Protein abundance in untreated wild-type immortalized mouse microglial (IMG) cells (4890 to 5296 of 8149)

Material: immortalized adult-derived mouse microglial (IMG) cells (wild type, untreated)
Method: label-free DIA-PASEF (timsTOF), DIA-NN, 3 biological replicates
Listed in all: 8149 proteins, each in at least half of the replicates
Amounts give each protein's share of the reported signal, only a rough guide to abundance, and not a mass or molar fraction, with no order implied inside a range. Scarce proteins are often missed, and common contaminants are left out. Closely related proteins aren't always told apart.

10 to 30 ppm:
2410004B18Rik
Aar2
Abcg2
Acsl6
Ada
Adam15
Adat3
Add3
Adnp2
Ado
Aen
Aff1
Agpat2
Akap13
Alg3
Ammecr1l
Amotl1
Ankmy2
Ankrd10
Antkmt
Aoah
Ap4m1
Ap5m1
Aplp2
Arap3
Arfip2
Arhgef12
Arid3a
Arih2
Arl5a
Arl6ip6
Arrdc1
Arsg
Atad2b
Atf3
Atg101
Atp13a3
Bclaf3
Bnip3
Brd8
Bsdc1
Bst2
C3ar1
C5ar1
C9orf72
Ca13
Calhm2
Carhsp1
Cass4
Ccdc51
Ccdc59
Cdca7
Cdk13
Cebpa
Cenpc
Cep55
Cfap36
Cfap97
Cfl2
Chd1l
Chd2
Chuk
Churc1
Cic
Cirbp
Cit
Ckmt1
Cks2
Clec7a
Clk3
Clk4
Cln3
Cnot6l
Coa6
Col6a6
Commd8
Cox7c
Crtc1
Crybg3
Csad
Csnk1g3
Cstf2t
Ctdsp1
Ctsh
Cuedc2
Cyp27a1
D17h6s53e
Dcaf1
Dda1
Dhrs11
Dhx35
Dlg1
Dna2
Dnajc21
Dnajc24
Dtx3l
Dusp12
Dync2i1
Ecd
Eef2k
Efr3a
Ell
Entpd6
Epn2
Erlec1
Ern1
Exoc6b
Fahd1
Fam107b
Fam234a
Fam32a
Fam76b
Fancg
Fbxl20
Fbxo38
Flrt2
Fmc1
Fndc3b
Fnip2
Frmd8
Galc
Gan
Gemin2
Gemin7
Gins1
Gins4
Glipr1
Gng12
Golim4
Golm1
Gpalpp1
Gpn1
Gpr107
Gpr89
Gramd1b
Grcc10
Grpel2
Gsta3
Gtf2h3
Gtpbp10
Gxylt1
Helz2
Hfe
Homer3
Hook2
Hras
Idua
Ifi203
Igsf6
Ing5
Inpp4a
Ints12
Iqsec1
Irf8
Irgm2
Itch
Itprid2
Itpripl2
Jak3
Jmjd8
Junb
Jund
Kcmf1
Kdm4a
Kdm6a
Khdc4
Kif14
Kif21b
Klf13
Lage3
Large1
Lemd2
Lgalsl
Limk2
Lipt1
Lman2l
Lpcat2
Lpp
Lrrc20
Lztfl1
Mad2l1bp
Maged2
Marf1
Mbd1
Meak7
Med12
Med13
Med14
Med15
Med18
Med6
Mettl14
Mettl2
Micu1
Micu2
Mis18bp1
Mocs3
Mphosph6
Mprip
Mrpl51
Mrps12
Msl1
mt-Nd2
Mtmr14
Mtmr6
Mtrfr
Myl12a
Naa38
Naip2
Ndor1
Ndufa11
Neil1
Nemp1
Nenf
Nfatc1
Nfatc2
Nfkbib
Nfyb
Nprl2
Nr2c1
Nr2c2ap
Nsmce2
Nufip1
Nxt2
Ogfod3
Optn
Orc1
Orc4
Otud5
Otud7b
P3h1
Pam16
Parp12
Pcf11
Pdf
Pdxp
Pdzd8
Pgm2l1
Phactr4
Phf8
Pi4k2b
Piezo1
Pigg
Pik3r2
Pisd
Pithd1
Plekhg3
Pnpla6
Polg
Poli
Polr1h
Polr2l
Polr3d
Polr3e
Polrmt
Pot1
Ppm1h
Ppp2r2d
Ppp4r3b
Prcc
Prkd3
Prrc2b
Psd4
Psen2
Psrc1
Ptcd1
Ptov1
Ptp4a1
Q8C5K5 (Uncharacterized protein CXorf38 homolog)
Q8C708 (Transmembrane protein C16orf54 homolog)
Qsox2
R3hcc1l
R3hdm1
Rab22a
Rab34
Rab3d
Rab3il1
Rabepk
Rad18
Rap2a
Rbl2
Rbm38
Rbm4
Rbm5
Recql
Recql5
Repin1
Rhof
Rictor
Rmnd1
Rnf25
Rsrc1
Rsrp1
Rttn
Samd1
Samsn1
Sap30
Sec22a
Sesn2
Setd7
Setdb1
Setx
Sgpp1
Sgsh
Sh2b2
Shcbp1
Slc11a2
Slc25a51
Slc2a9
Slc6a12
Slc6a8
Slc6a9
Slc7a6os
Slmap
Sowahc
Speg
Spen
Spin1
Sppl2b
Srd5a3
St6galnac4
Stk10
Stk11ip
Stk16
Stk38l
Strip1
Suds3
Sun1
Supt7l
Suv39h1
Svil
Swi5
Syvn1
Taf12
Taf2
Taf5l
Taok1
Tap2
Tasor2
Tbc1d10a
Tbc1d22b
Tbc1d2b
Tbc1d4
Tbc1d9b
Tdrkh
Tfb1m
Tia1
Tjap1
Tk2
Tmem106b
Tmem164
Tmem167b
Tmem175
Tmem222
Tmem245
Tom1l2
Tomm40l
Top3b
Topbp1
Topors
Tprg1l
Trappc13
Trub1
Tsc2
Tsc22d4
Tspan7
Ttc38
Ttc9c
Ttf1
Tubgcp3
Tut1
Tut4
Tyw5
Uap1
Ubap1
Ubiad1
Ubl4a
Ubn2
Ubp1
Vezf1
Vps72
Vsir
Wac
Wdfy1
Wdr24
Wdr45b
Wdr47
Wdr59
Wipi2
Ydjc
Yipf1
Yrdc
Zc3h13
Zcchc4
Zcchc9
Zdhhc20
Zfc3h1
Zfp638
Zfx
Zfyve1
Zmym2
Znf148
Znf512
Znf668
Znf768
Znf787
Zswim8